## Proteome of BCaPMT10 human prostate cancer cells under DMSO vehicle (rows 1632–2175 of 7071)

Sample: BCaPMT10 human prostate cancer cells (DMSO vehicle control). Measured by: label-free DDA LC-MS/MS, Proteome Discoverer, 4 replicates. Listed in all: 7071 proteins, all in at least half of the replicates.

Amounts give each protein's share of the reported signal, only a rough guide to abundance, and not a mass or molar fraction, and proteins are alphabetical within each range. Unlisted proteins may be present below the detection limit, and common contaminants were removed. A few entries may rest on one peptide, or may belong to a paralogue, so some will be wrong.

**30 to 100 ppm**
AASDHPPT – L-aminoadipate-semialdehyde dehydrogenase-phosphopantetheinyl transferase
ABCB7 – Iron-sulfur clusters transporter ABCB7, mitochondrial
ABCC6 – ATP-binding cassette sub-family C member 6
ABCE1 – ATP-binding cassette sub-family E member 1
ACBD3 – Golgi resident protein GCP60
ACOX1 – Peroxisomal acyl-coenzyme A oxidase 1
ADH7 – All-trans-retinol dehydrogenase [NAD(+)] ADH7
ADNP – Activity-dependent neuroprotector homeobox protein
ADPGK – ADP-dependent glucokinase
ADRM1 – Proteasomal ubiquitin receptor ADRM1
AFDN – Afadin
AHCTF1 – Protein ELYS
AHDC1 – Transcription factor Gibbin
AIP – AH receptor-interacting protein
AK3 – GTP:AMP phosphotransferase AK3, mitochondrial
ALG1 – Chitobiosyldiphosphodolichol beta-mannosyltransferase
ANXA4 – Annexin A4
AP1B1 – AP-1 complex subunit beta-1
AP2M1 – AP-2 complex subunit mu
AP3B1 – AP-3 complex subunit beta-1
APLP2 – Amyloid beta precursor like protein 2
APOL2 – Apolipoprotein L2
AQR – RNA helicase aquarius
ARGLU1 – Arginine and glutamate-rich protein 1
ARHGAP12 – Rho GTPase-activating protein 12
ARHGAP29 – Rho GTPase-activating protein 29
ARHGDIA – Rho GDP-dissociation inhibitor 1
ARHGDIB – Rho GDP-dissociation inhibitor 2
ARHGEF12 – Rho guanine nucleotide exchange factor 12
ARL1 – ADP-ribosylation factor-like protein 1
ARPC1B – Actin-related protein 2/3 complex subunit 1B
ARPC4 – Actin-related protein 2/3 complex subunit 4
ATAD3B – ATPase family AAA domain-containing protein 3B
ATL3 – Atlastin-3
ATP1A2 – Sodium/potassium-transporting ATPase subunit alpha-2
ATP6AP1 – V-type proton ATPase subunit S1
ATP6AP2 – Renin receptor
ATP6V0D1 – V-type proton ATPase subunit d 1
ATP6V1B2 – V-type proton ATPase subunit B, brain isoform
ATPAF1 – ATP synthase mitochondrial F1 complex assembly factor 1
AUP1 – Lipid droplet-regulating VLDL assembly factor AUP1
BCAT2 – Branched-chain-amino-acid aminotransferase, mitochondrial
BDH1 – D-beta-hydroxybutyrate dehydrogenase, mitochondrial
BLVRA – Biliverdin reductase A
BPNT2 – Golgi-resident adenosine 3',5'-bisphosphate 3'-phosphatase
BRD4 – Bromodomain-containing protein 4
BTF3 – Transcription factor BTF3
BTF3L4 – Transcription factor BTF3 homolog 4
BUD13 – BUD13 homolog
BZW1 – eIF5-mimic protein 2
CAPN2 – Calpain-2 catalytic subunit
CAPN3 – Calpain-3
CAPNS1 – Calpain small subunit 1
CARS1 – Cysteine--tRNA ligase, cytoplasmic
CASP3 – Caspase-3
CBLN4 – Cerebellin-4
CBX1 – Chromobox protein homolog 1
CCDC116 – Coiled-coil domain-containing protein 116
CCDC183 – Coiled-coil domain-containing protein 183
CCNC – Cyclin-C
CCS – Copper chaperone for superoxide dismutase
CD63 – CD63 antigen
CDCP1 – CUB domain-containing protein 1
CDK11A – Cyclin-dependent kinase 11A
CDK11B – Cyclin-dependent kinase 11B
CDK2 – Cyclin-dependent kinase 2
CENPE – Centromere-associated protein E
CHCHD4 – Mitochondrial intermembrane space import and assembly protein 40
CHCHD6 – MICOS complex subunit MIC25
CHERP – Calcium homeostasis endoplasmic reticulum protein
CHMP4B – Charged multivesicular body protein 4b
CHP1 – Calcineurin B homologous protein 1
CHTOP – Chromatin target of PRMT1 protein
CIAPIN1 – Anamorsin
CLINT1 – Clathrin interactor 1
CLSTN1 – Calsyntenin-1
CLU – Clusterin
CMAS – N-acylneuraminate cytidylyltransferase
CMC2 – COX assembly mitochondrial protein 2 homolog
CMSS1 – Protein CMSS1
CNOT1 – CCR4-NOT transcription complex subunit 1
COA3 – Cytochrome c oxidase assembly factor 3 homolog, mitochondrial
COL4A2 – Collagen alpha-2(IV) chain
COPE – Coatomer subunit epsilon
COPS8 – COP9 signalosome complex subunit 8
COX17 – Cytochrome c oxidase copper chaperone
COX7C – Cytochrome c oxidase subunit 7C, mitochondrial
CPA2 – Carboxypeptidase A2
CPA4 – Carboxypeptidase A4
CPAP – Centrosomal P4.1-associated protein
CPSF2 – Cleavage and polyadenylation specificity factor subunit 2
CRABP1 – Cellular retinoic acid-binding protein 1
CRTAP – Cartilage-associated protein
CRYZ – Quinone oxidoreductase
CSPG4 – Chondroitin sulfate proteoglycan 4
CTSL – Procathepsin L
CUL5 – Cullin-5
CWC15 – Spliceosome-associated protein CWC15 homolog
CYB5A – Cytochrome b5
DAZAP1 – DAZ-associated protein 1
DBNL – Drebrin-like protein
DCAF13 – DDB1- and CUL4-associated factor 13
DDAH1 – N(G),N(G)-dimethylarginine dimethylaminohydrolase 1
DDRGK1 – DDRGK domain-containing protein 1
DDX19A – ATP-dependent RNA helicase DDX19A
DDX54 – ATP-dependent RNA helicase DDX54
DDX56 – Probable ATP-dependent RNA helicase DDX56
DENND4A – C-myc promoter-binding protein
DHODH – Dihydroorotate dehydrogenase (quinone), mitochondrial
DIABLO – Diablo IAP-binding mitochondrial protein
DIMT1 – Dimethyladenosine transferase
DKK1 – Dickkopf-related protein 1
DLG1 – Disks large homolog 1
DNAH7 – Dynein axonemal heavy chain 7
DNAJB1 – DnaJ homolog subfamily B member 1
DNAJB12 – DnaJ homolog subfamily B member 12
DNAJC13 – DnaJ homolog subfamily C member 13
DNAJC9 – DnaJ homolog subfamily C member 9
DOCK2 – Dedicator of cytokinesis protein 2
DPM3 – Dolichol-phosphate mannosyltransferase subunit 3
DPP3 – Dipeptidyl peptidase 3
DPY30 – Protein dpy-30 homolog
DPYSL3 – Dihydropyrimidinase-related protein 3
DRP2 – Dystrophin-related protein 2
DYNC1I2 – Cytoplasmic dynein 1 intermediate chain 2
DYNLL2 – Dynein light chain 2, cytoplasmic
DYSF – Dysferlin
EARS2 – Nondiscriminating glutamyl-tRNA synthetase EARS2, mitochondrial
ECI2 – Enoyl-CoA delta isomerase 2
ECPAS – Proteasome adapter and scaffold protein ECM29
EDC4 – Enhancer of mRNA-decapping protein 4
EDF1 – Endothelial differentiation-related factor 1
EEA1 – Early endosome antigen 1
EED – Polycomb protein EED
EEF1E1 – Eukaryotic translation elongation factor 1 epsilon-1
EFHD2 – EF-hand domain-containing protein D2
EHD1 – EH domain-containing protein 1
EHD4 – EH domain-containing protein 4
EHHADH – Peroxisomal bifunctional enzyme
EIF3G – Eukaryotic translation initiation factor 3 subunit G
EIF3J – Eukaryotic translation initiation factor 3 subunit J
EIF4B – Eukaryotic translation initiation factor 4B
EIF5 – Eukaryotic translation initiation factor 5
ELAC2 – Zinc phosphodiesterase ELAC protein 2
EMC3 – ER membrane protein complex subunit 3
EMC7 – Endoplasmic reticulum membrane protein complex subunit 7
ENAH – Protein enabled homolog
ENDOD1 – Endonuclease domain-containing 1 protein
EPHX1 – Epoxide hydrolase 1
EPPK1 – Epiplakin
ERAL1 – GTPase Era, mitochondrial
ESD – S-formylglutathione hydrolase
ESF1 – ESF1 homolog
ESYT2 – Extended synaptotagmin-2
ETHE1 – Persulfide dioxygenase ETHE1, mitochondrial
EXOC5 – Exocyst complex component 5
EXOSC2 – Exosome complex component RRP4
EXOSC5 – Exosome complex component RRP46
EXOSC6 – Exosome complex component MTR3
EXOSC9 – Exosome complex component RRP45
FAAH – Fatty-acid amide hydrolase 1
FAF1 – FAS-associated factor 1
FAHD2A – Oxaloacetate tautomerase FAHD2A, mitochondrial
FAHD2B – Oxaloacetate tautomerase FAHD2B, mitochondrial
FAM3B – Protein FAM3B
FARSA – Phenylalanine--tRNA ligase alpha subunit
FAT2 – Protocadherin Fat 2
FIP1L1 – Pre-mRNA 3'-end-processing factor FIP1
FKBP2 – Peptidyl-prolyl cis-trans isomerase FKBP2
FLNC – Filamin-C
FOXK1 – Forkhead box protein K1
FUT10 – GDP-fucose protein O-fucosyltransferase 3
FYTTD1 – UAP56-interacting factor
GADD45GIP1 – Large ribosomal subunit protein mL64
GBA1 – Lysosomal acid glucosylceramidase
GCFC2 – Intron Large complex component GCFC2
GCLM – Glutamate--cysteine ligase regulatory subunit
GGCT – Gamma-glutamylcyclotransferase
GGPS1 – Geranylgeranyl pyrophosphate synthase
GLB1 – Beta-galactosidase
GLO1 – Lactoylglutathione lyase
GLRX3 – Glutaredoxin-3
GLRX5 – Glutaredoxin-related protein 5, mitochondrial
GNA14 – Guanine nucleotide-binding protein subunit alpha-14
GNAS – Guanine nucleotide-binding protein G(s) subunit alpha isoforms XLas
GOSR1 – Golgi SNAP receptor complex member 1
GOSR2 – Golgi SNAP receptor complex member 2
GOT1 – Aspartate aminotransferase, cytoplasmic
GPAA1 – GPI-anchor transamidase component GPAA1
GPATCH4 – G patch domain-containing protein 4
GPX8 – Probable glutathione peroxidase 8
GSN – Gelsolin
GSPT1 – Eukaryotic peptide chain release factor GTP-binding subunit ERF3A
GSTO1 – Glutathione S-transferase omega-1
GTF3C4 – General transcription factor 3C polypeptide 4
HDGFL2 – Hepatoma-derived growth factor-related protein 2
HEBP1 – Heme-binding protein 1
HELLS – Lymphoid-specific helicase
HLA-G – HLA class I histocompatibility antigen, alpha chain G
HMGA2 – High mobility group protein HMGI-C
HPCAL1 – Hippocalcin-like protein 1
HPRT1 – Hypoxanthine-guanine phosphoribosyltransferase
HSD17B7 – 3-keto-steroid reductase/17-beta-hydroxysteroid dehydrogenase 7
HSPA2 – Heat shock-related 70 kDa protein 2
IFI16 – Gamma-interferon-inducible protein 16
IFT56 – Intraflagellar transport protein 56
INF2 – Inverted formin-2
INTS1 – Integrator complex subunit 1
IPO4 – Importin-4
IQSEC1 – IQ motif and SEC7 domain-containing protein 1
IQSEC2 – IQ motif and SEC7 domain-containing protein 2
IRF6 – Interferon regulatory factor 6
ISCA2 – Iron-sulfur cluster assembly 2 homolog, mitochondrial
ITSN1 – Intersectin-1
ITSN2 – Intersectin-2
JPT1 – Jupiter microtubule associated homolog 1
KCNS1 – Delayed-rectifier potassium channel regulatory subunit KCNS1
KCNS2 – Delayed-rectifier potassium channel regulatory subunit KCNS2
KDM1A – Lysine-specific histone demethylase 1A
KIF4A – Chromosome-associated kinesin KIF4A
KPNA5 – Importin subunit alpha-6
L2HGDH – L-2-hydroxyglutarate dehydrogenase, mitochondrial
LACTB2 – Endoribonuclease LACTB2
LAMB2 – Laminin subunit beta-2
LARP1 – La-related protein 1
LAS1L – Ribosomal biogenesis protein LAS1L
LASP1 – LIM and SH3 domain protein 1
LEMD2 – LEM domain-containing protein 2
LEMD3 – Inner nuclear membrane protein Man1
LGMN – Legumain
LIPG – Endothelial lipase
LPCAT3 – Lysophospholipid acyltransferase 5
LPCAT4 – Lysophospholipid acyltransferase LPCAT4
LRRC40 – Leucine-rich repeat-containing protein 40
LRRC8A – Volume-regulated anion channel subunit LRRC8A
LSM2 – U6 snRNA-associated Sm-like protein LSm2
LSM4 – U6 snRNA-associated Sm-like protein LSm4
LSM6 – U6 snRNA-associated Sm-like protein LSm6
LSR – Lipolysis-stimulated lipoprotein receptor
LUC7L3 – Luc7-like protein 3
MAK16 – Protein MAK16 homolog
MAP3K11 – Mitogen-activated protein kinase kinase kinase 11
MATN1 – Matrilin-1
MCFD2 – Multiple coagulation factor deficiency protein 2
MCU – Calcium uniporter protein, mitochondrial
MDK – Midkine
MEST – Mesoderm-specific transcript homolog protein
METAP2 – Methionine aminopeptidase 2
METTL25 – Probable methyltransferase-like protein 25
MIPEP – Mitochondrial intermediate peptidase
MMP2 – 72 kDa type IV collagenase
MMTAG2 – Multiple myeloma tumor-associated protein 2
MOV10 – Helicase MOV-10
MPZL2 – Myelin protein zero-like protein 2
MRPL1 – Large ribosomal subunit protein uL1m
MRPL13 – Large ribosomal subunit protein uL13m
MRPL15 – Large ribosomal subunit protein uL15m
MRPL16 – Large ribosomal subunit protein uL16m
MRPL17 – Large ribosomal subunit protein bL17m
MRPL2 – Large ribosomal subunit protein uL2m
MRPL41 – Large ribosomal subunit protein mL41
MRPL48 – Large ribosomal subunit protein mL48
MRPL49 – Large ribosomal subunit protein mL49
MRPL50 – Large ribosomal subunit protein mL50
MRPL53 – Large ribosomal subunit protein mL53
MRPL9 – Large ribosomal subunit protein bL9m
MRPS16 – Small ribosomal subunit protein bS16m
MRPS17 – Small ribosomal subunit protein uS17m
MRPS18B – Small ribosomal subunit protein mS40
MRPS25 – Small ribosomal subunit protein mS25
MRPS34 – Small ribosomal subunit protein mS34
MRPS6 – Small ribosomal subunit protein bS6m
MSH5 – MutS protein homolog 5
MT2A – Metallothionein-2
MTA3 – Metastasis-associated protein MTA3
MTIF2 – Translation initiation factor IF-2, mitochondrial
MTX2 – Metaxin-2
MYH10 – Myosin-10
MYO1D – Unconventional myosin-Id
MYO5C – Unconventional myosin-Vc
NAP1L4 – Nucleosome assembly protein 1-like 4
NAPA – Alpha-soluble NSF attachment protein
NAXE – NAD(P)H-hydrate epimerase
NBN – Nibrin
NCAPD2 – Condensin complex subunit 1
NCBP2 – Nuclear cap-binding protein subunit 2
NCSTN – Nicastrin
NDC1 – Nucleoporin NDC1
NDRG1 – Protein NDRG1
NDUFB11 – NADH dehydrogenase [ubiquinone] 1 beta subcomplex subunit 11, mitochondrial
NDUFC2 – NADH dehydrogenase [ubiquinone] 1 subunit C2
NDUFV2 – NADH dehydrogenase [ubiquinone] flavoprotein 2, mitochondrial
NECTIN1 – Nectin-1
NEFM – Neurofilament medium polypeptide
NFS1 – Cysteine desulfurase
NFU1 – NFU1 iron-sulfur cluster scaffold homolog, mitochondrial
NHERF1 – Na(+)/H(+) exchange regulatory cofactor NHE-RF1
NIBAN2 – Protein Niban 2
NIN – Ninein
NIPSNAP2 – Protein NipSnap homolog 2
NIT2 – Omega-amidase NIT2
NOC4L – Nucleolar complex protein 4 homolog
NOL10 – Nucleolar protein 10
NOL7 – U3 small nucleolar RNA-associated protein NOL7
NOP14 – Nucleolar protein 14
NOP9 – Nucleolar protein 9
NPC1 – NPC intracellular cholesterol transporter 1
NPEPPSL1 – Puromycin-sensitive aminopeptidase-like protein
NPLOC4 – Nuclear protein localization protein 4 homolog
NPTN – Neuroplastin
NRAS – GTPase NRas
NSFL1C – NSFL1 cofactor p47
NUFIP2 – FMR1-interacting protein NUFIP2
NUP214 – Nuclear pore complex protein Nup214
NUP35 – Nucleoporin NUP35
NUP37 – Nucleoporin Nup37
NUP62 – Nuclear pore glycoprotein p62
NXF1 – Nuclear RNA export factor 1
OAS3 – 2'-5'-oligoadenylate synthase 3
OBSCN – Obscurin
OLA1 – Obg-like ATPase 1
OLFML2A – Olfactomedin-like protein 2A
OVOS2 – Ovostatin homolog 2
OXA1L – Mitochondrial inner membrane protein OXA1L
PABPC1L2A – Polyadenylate-binding protein 1-like 2
PABPC4 – Polyadenylate-binding protein 4
PAK2 – Serine/threonine-protein kinase PAK 2
PCNX1 – Pecanex-like protein 1
PGD – 6-phosphogluconate dehydrogenase, decarboxylating
PHEX – Phosphate-regulating neutral endopeptidase PHEX
PHKA1 – Phosphorylase b kinase regulatory subunit alpha, skeletal muscle isoform
PHLDB1 – Pleckstrin homology-like domain family B member 1
PI4K2A – Phosphatidylinositol 4-kinase type 2-alpha
PIGS – GPI-anchor transamidase component PIGS
PIK3C2B – Phosphatidylinositol 4-phosphate 3-kinase C2 domain-containing subunit beta
PIK3C3 – Phosphatidylinositol 3-kinase catalytic subunit type 3
PIWIL2 – Piwi-like protein 2
PLXNA1 – Plexin-A1
POLD1 – DNA polymerase delta catalytic subunit
POLR1C – DNA-directed RNA polymerases I and III subunit RPAC1
POLR1E – DNA-directed RNA polymerase I subunit RPA49
POLR2E – DNA-directed RNA polymerases I, II, and III subunit RPABC1
POLR2H – DNA-directed RNA polymerases I, II, and III subunit RPABC3
POLRMT – DNA-directed RNA polymerase, mitochondrial
POTEA – POTE ankyrin domain family member A
POTEE – POTE ankyrin domain family member E
PPAN – Suppressor of SWI4 1 homolog
PPFIBP1 – Liprin-beta-1
PPIAL4D – Peptidyl-prolyl cis-trans isomerase A-like 4D
PPIH – Peptidyl-prolyl cis-trans isomerase H
PPIL1 – Peptidyl-prolyl cis-trans isomerase-like 1
PPP1CA – Serine/threonine-protein phosphatase PP1-alpha catalytic subunit
PPP1R12A – Protein phosphatase 1 regulatory subunit 12A
PPP4C – Serine/threonine-protein phosphatase 4 catalytic subunit
PPP4R2 – Serine/threonine-protein phosphatase 4 regulatory subunit 2
PRCP – Lysosomal Pro-X carboxypeptidase
PRELID3B – PRELI domain containing protein 3B
PRKAR1A – cAMP-dependent protein kinase type I-alpha regulatory subunit
PRMT5 – Protein arginine N-methyltransferase 5
PRPF31 – U4/U6 small nuclear ribonucleoprotein Prp31
PRPF39 – Pre-mRNA-processing factor 39
PRRC2C – Protein PRRC2C
PSAT1 – Phosphoserine aminotransferase
PSMB3 – Proteasome subunit beta type-3
PSMD14 – 26S proteasome non-ATPase regulatory subunit 14
PSMD8 – 26S proteasome non-ATPase regulatory subunit 8
PTGS2 – Prostaglandin G/H synthase 2
PTMS – Parathymosin
PTTG1IP – Pituitary tumor-transforming gene 1 protein-interacting protein
PVR – Poliovirus receptor
PWP1 – Periodic tryptophan protein 1 homolog
PYGB – Glycogen phosphorylase, brain form
Q96M66 – Putative uncharacterized protein FLJ32790
QSOX2 – Sulfhydryl oxidase 2
RAB18 – Ras-related protein Rab-18
RAB25 – Ras-related protein Rab-25
RAB34 – Ras-related protein Rab-34
RAB8A – Ras-related protein Rab-8A
RABL3 – Rab-like protein 3
RACGAP1 – Rac GTPase-activating protein 1
RALB – Ras-related protein Ral-B
RANBP1 – Ran-specific GTPase-activating protein
RAP2B – Ras-related protein Rap-2b
RBBP5 – Retinoblastoma-binding protein 5
RBM19 – Probable RNA-binding protein 19
RBM26 – RNA-binding protein 26
RBM27 – RNA-binding protein 27
RBM34 – RNA-binding protein 34
RBMXL1 – RNA binding motif protein, X-linked-like-1
RCL1 – RNA 3'-terminal phosphate cyclase-like protein
RECQL5 – ATP-dependent DNA helicase Q5
REXO4 – RNA exonuclease 4
RHOT2 – Mitochondrial Rho GTPase 2
RIMS1 – Regulating synaptic membrane exocytosis protein 1
RMDN3 – Regulator of microtubule dynamics protein 3
RNF20 – E3 ubiquitin-protein ligase BRE1A
RNPEP – Aminopeptidase B
ROMO1 – Reactive oxygen species modulator 1
RPA3 – Replication protein A 14 kDa subunit
RPL39P5 – Putative ribosomal protein eL39-like 5
RRAS2 – Ras-related protein R-Ras2
RRP1 – Ribosomal RNA processing protein 1 homolog A
RRP15 – RRP15-like protein
RUSF1 – RUS family member 1
S100A13 – Protein S100-A13
S100A16 – Protein S100-A16
SAE1 – SUMO-activating enzyme subunit 1
SAFB2 – Scaffold attachment factor B2
SASS6 – Spindle assembly abnormal protein 6 homolog
SBDS – Ribosome maturation protein SBDS
SCAMP2 – Secretory carrier-associated membrane protein 2
SCARB2 – Lysosome membrane protein 2
SCCPDH – Saccharopine dehydrogenase-like oxidoreductase
SCRIB – Protein scribble homolog
SCRN1 – Secernin-1
SDF2 – Stromal cell-derived factor 2
SDF2L1 – Stromal cell-derived factor 2-like protein 1
SEC24C – Protein transport protein Sec24C
SEC31A – Protein transport protein Sec31A
SELENOF – Selenoprotein F
SEMA5B – Semaphorin-5B
SERPINE2 – Glia-derived nexin
SETX – Probable helicase senataxin
SH3GLB1 – Endophilin-B1
SIN3A – Paired amphipathic helix protein Sin3a
SIPA1 – Signal-induced proliferation-associated protein 1
SKIC8 – Superkiller complex protein 8
SLC25A4 – ADP/ATP translocase 1
SLC30A7 – Zinc transporter 7
SLC35B2 – Adenosine 3'-phospho 5'-phosphosulfate transporter 1
SLC38A1 – Sodium-coupled neutral amino acid symporter 1
SLC38A3 – Sodium-coupled neutral amino acid transporter 3
SLC7A1 – High affinity cationic amino acid transporter 1
SLC7A11 – Cystine/glutamate transporter
SMARCA2 – SWI/SNF-related matrix-associated actin-dependent regulator of chromatin subfamily A member 2
SMCHD1 – Structural maintenance of chromosomes flexible hinge domain-containing protein 1
SMNDC1 – Survival of motor neuron-related-splicing factor 30
SNRPD1 – Small nuclear ribonucleoprotein Sm D1
SOAT1 – Sterol O-acyltransferase 1
SOD2 – Superoxide dismutase [Mn], mitochondrial
SPCS1 – Signal peptidase complex subunit 1
SPR – Sepiapterin reductase
SPTBN4 – Spectrin beta chain, non-erythrocytic 4
SQLE – Squalene monooxygenase
SRC – Proto-oncogene tyrosine-protein kinase Src
SRI – Sorcin
SRRM1 – Serine/arginine repetitive matrix protein 1
SRSF11 – Serine/arginine-rich splicing factor 11
SRSF5 – Serine/arginine-rich splicing factor 5
ST13P5 – Putative protein FAM10A5
STAT1 – Signal transducer and activator of transcription 1-alpha/beta
STC2 – Stanniocalcin-2
STRBP – Spermatid perinuclear RNA-binding protein
STXBP3 – Syntaxin-binding protein 3
SUMF2 – Inactive C-alpha-formylglycine-generating enzyme 2
SUMO1 – Small ubiquitin-related modifier 1
SUMO1P1 – Small ubiquitin-related modifier 5
SUMO2 – Small ubiquitin-related modifier 2
SUPV3L1 – ATP-dependent RNA helicase SUPV3L1, mitochondrial
SURF6 – Surfeit locus protein 6
SYNE1 – Nesprin-1
SYNGAP1 – Ras/Rap GTPase-activating protein SynGAP
SYNGR2 – Synaptogyrin-2
SYTL4 – Synaptotagmin-like protein 4
TACO1 – Translational activator of cytochrome c oxidase 1
TATDN1 – Deoxyribonuclease TATDN1
TBL1XR1 – F-box-like/WD repeat-containing protein TBL1XR1
TBL2 – Transducin beta-like protein 2
TBRG4 – FAST kinase domain-containing protein 4
TERF2IP – Telomeric repeat-binding factor 2-interacting protein 1
TES – Testin
TEX10 – Testis-expressed protein 10
TFG – Protein TFG
TGOLN2 – Trans-Golgi network integral membrane protein 2
THOC3 – THO complex subunit 3
THOP1 – Thimet oligopeptidase
TIMM10 – Mitochondrial import inner membrane translocase subunit Tim10
TIMM8A – Mitochondrial import inner membrane translocase subunit Tim8 A
TIMM9 – Mitochondrial import inner membrane translocase subunit Tim9
TJP1 – Tight junction protein 1
TJP2 – Tight junction protein 2
TMEM109 – Voltage-gated monoatomic cation channel TMEM109
TMEM126A – Transmembrane protein 126A
TMEM205 – Transmembrane protein 205
TMEM87A – Transmembrane protein 87A
TMEM97 – Sigma intracellular receptor 2
TMSB4X – Thymosin beta-4
TMX2 – Thioredoxin-related transmembrane protein 2
TOP1MT – DNA topoisomerase I, mitochondrial
TOR1B – Torsin-1B
TPBG – Trophoblast glycoprotein
TPM1 – Tropomyosin alpha-1 chain
TPT1 – Translationally-controlled tumor protein
TPX2 – Targeting protein for Xklp2
TREML2 – Trem-like transcript 2 protein
TRIM25 – E3 ubiquitin/ISG15 ligase TRIM25
TRIO – Triple functional domain protein
TRNT1 – CCA tRNA nucleotidyltransferase 1, mitochondrial
TRPC1 – Short transient receptor potential channel 1
TSR1 – Pre-rRNA-processing protein TSR1 homolog
TST – Thiosulfate sulfurtransferase
TTC4 – Tetratricopeptide repeat protein 4
TUBB2A – Tubulin beta-2A chain
TUBB2B – Tubulin beta-2B chain
TUBB6 – Tubulin beta-6 chain
TWF1 – Twinfilin-1
TXNRD1 – Thioredoxin reductase 1, cytoplasmic
U2AF1L4 – Splicing factor U2AF 26 kDa subunit
UBA52 – Ubiquitin-ribosomal protein eL40 fusion protein
UBE2V1 – Ubiquitin-conjugating enzyme E2 variant 1
UCHL5 – Ubiquitin carboxyl-terminal hydrolase isozyme L5
UGP2 – UTP--glucose-1-phosphate uridylyltransferase
UGT2B17 – UDP-glucuronosyltransferase 2B17
ULBP2 – UL16-binding protein 2
UMPS – Uridine 5'-monophosphate synthase
UPB1 – Beta-ureidopropionase
UQCC1 – Ubiquinol-cytochrome c reductase complex assembly factor 1
UQCC2 – Ubiquinol-cytochrome c reductase complex assembly factor 2
UQCR10 – Cytochrome b-c1 complex subunit 9
UQCRHL – Cytochrome b-c1 complex subunit 6-like, mitochondrial
USP10 – Ubiquitin carboxyl-terminal hydrolase 10
USP14 – Ubiquitin carboxyl-terminal hydrolase 14
USP15 – Ubiquitin carboxyl-terminal hydrolase 15
USP5 – Ubiquitin carboxyl-terminal hydrolase 5
UTP14C – U3 small nucleolar RNA-associated protein 14 homolog C
UTP18 – U3 small nucleolar RNA-associated protein 18 homolog
UTP6 – U3 small nucleolar RNA-associated protein 6 homolog
VAMP3 – Vesicle-associated membrane protein 3
VAMP8 – Vesicle-associated membrane protein 8
VPS13C – Intermembrane lipid transfer protein VPS13C
VPS35L – VPS35 endosomal protein-sorting factor-like
VPS4B – Vacuolar protein sorting-associated protein 4B
WDFY3 – WD repeat and FYVE domain-containing protein 3
WDR7 – WD repeat-containing protein 7
WDR82 – WD repeat-containing protein 82
YAP1 – Transcriptional coactivator YAP1
YME1L1 – ATP-dependent zinc metalloprotease YME1L1
YTHDF3 – YTH domain-containing family protein 3
YY1 – Transcriptional repressor protein YY1
ZFYVE19 – Abscission/NoCut checkpoint regulator
ZNF185 – Zinc finger protein 185
ZNF207 – BUB3-interacting and GLEBS motif-containing protein ZNF207
ZNF638 – Zinc finger protein 638
ZNF777 – Zinc finger protein 777